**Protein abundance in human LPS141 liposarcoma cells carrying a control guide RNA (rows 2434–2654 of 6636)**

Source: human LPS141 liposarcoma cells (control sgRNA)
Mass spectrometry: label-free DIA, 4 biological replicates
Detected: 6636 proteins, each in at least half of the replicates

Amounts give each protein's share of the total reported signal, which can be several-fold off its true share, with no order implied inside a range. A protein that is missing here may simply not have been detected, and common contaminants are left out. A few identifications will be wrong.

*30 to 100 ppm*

AARSD1
ACACA
ACBD3
ACSF2
ADNP
ALDH6A1
ANKRD17/ANKHD1
ANLN
AP1S1
AP2A2
APOBEC3B
ARHGEF10
ARL2BP
ARMC1
ARMCX3
ASB6
ASF1A
ASL
ASMTL
ASPSCR1
ATP6AP1
ATP6V1F
ATXN2
AUP1
BMS1
BRD3
BYSL
CCDC12
CCDC6
CD2AP
CD99
CETN2
CIT
CMTM6
CNOT3
COA3
COL5A2
COMMD2
COX15
COX7C
CPSF3
CRK
CRMP1/DPYSL2
CTNNBL1
CWC15
CYP27A1
DAPK3
DBT
DCAF13
DCTD
DCTPP1
DDA1
DDX41
DDX49
DDX50
DERA
DHCR7
DNAAF10
DNTTIP2
DRG2
DUSP3
EBF1
EIF1B/EIF1
EMC4
EMC8
EXOC7
EXOSC4
FADD
FAHD2B/FAHD2A
FAM3C
FBXO3
FKBP15
FN3KRP
FRMD8
GABPA
GEMIN5
GIGYF2
GLTP
GOLGA2
GOLGB1
GPD1L
HCCS
HPF1
HSDL2
HSPA13
HSPA1L
IFT27
IQGAP3
ISG20L2
JAM3
KIAA1143
KPNA1
KPNA4
KRI1
LAMTOR1
LIG1
LRRC8A
LSG1
LYN
MCU
MDN1
ME2
MEAK7
MGLL
MOB1B/MOB1A
MRI1
MRPL11
MRPL45
MRPL47
MRPS18B
MRPS24
MRPS25
MRPS28
MTCH2
NAGLU
NDUFAF4
NDUFB11
NFKB1
NFU1
NGDN
NIT1
NMNAT1
NOC3L
NOP53
NQO2
NRM
NT5DC1
NUP214
NUP58
NUP88
NXF1
OGA
OSTC
OVCA2
OXA1L
PAK1
PCBD2
PCTP
PDCL3
PDXP
PHLDA2
PIK3R1
PIP4K2A
PIR
PLBD2
PMM2
PMVK
PNKP
POFUT2
PPCS
PPIL4
PQBP1
PRC1
PRKAA1
PRRC2A
PUM3
QPCTL
RAI14
RETSAT
RGS10
RIPK2
RNF2
ROCK1
RPTOR
S100A16
SART3
SCAF4
SCAMP1
SCFD1
SEL1L
SEPTIN8
SH3PXD2B
SHCBP1
SLC25A22
SLC35B2
SLFN5
SLK
SMAP2
SMG1
SNAP29
SPC24
SPRYD4
SPTLC1
SQOR
SRP19
STX5
SUN1
SYMPK
TAP1
TBC1D13
TBRG4
TENM3
TEX264
TGOLN2
THOC1
THOC2
THOC6
THUMPD3
TIMM23
TMEM87A
TNFRSF10B
TOMM22
TRIM47
TRNT1
TSPY2/TSPY3/TSPY4/…
TYW3
UBE2A
UBR1
UFL1
URM1
USP8
UTP18
UTP6
UTRN
VPS13C
WASHC5
YME1L1
ZC3H11A
ZC3HAV1
ZNF185
ZNF716/ZNF735/ZNF30/…